# Danio rerio rps3a (Small ribosomal subunit protein eS1)

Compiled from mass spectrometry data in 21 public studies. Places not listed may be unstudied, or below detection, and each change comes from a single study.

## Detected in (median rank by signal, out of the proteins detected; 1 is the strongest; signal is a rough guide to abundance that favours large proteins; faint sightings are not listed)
- embryo	rank 100 of 3800 (3 studies, 93 to 120)
- endothelial cells	rank 120 of 2000 (1 study)
- liver	rank 150 of 3000 (2 studies, 42 to 260)
- larval trunk	rank 230 of 5700 (1 study)
- PAC2 cells	rank 250 of 6400 (1 study)
- brain	rank 91 of 800 (1 study)
- larva	rank 140 of 1300 (3 studies, 91 to 150)
- retina	rank 160 of 1300 (1 study)
- testis	rank 160 of 1100 (1 study)
- atrium	rank 430 of 5300 (1 study)
- ventricle	rank 480 of 5000 (1 study)
- eye	rank 340 of 1700 (2 studies, 300 to 390)
- sperm	rank 590 of 4700 (1 study)
- gut	rank 200 of 480 (1 study)
- gastrointestinal tract	rank 600 of 1700 (1 study)
- heart	rank 670 of 1200 (1 study)

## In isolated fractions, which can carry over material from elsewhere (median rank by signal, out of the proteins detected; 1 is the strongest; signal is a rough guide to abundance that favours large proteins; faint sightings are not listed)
- lens, cortex	rank 110 of 1600 (1 study)
- lens, nucleus	rank 190 of 1500 (1 study)

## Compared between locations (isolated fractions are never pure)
- lens of adult wild-type AB zebrafish; lens nucleus vs lens cortex: 1.7-fold lower (n=3)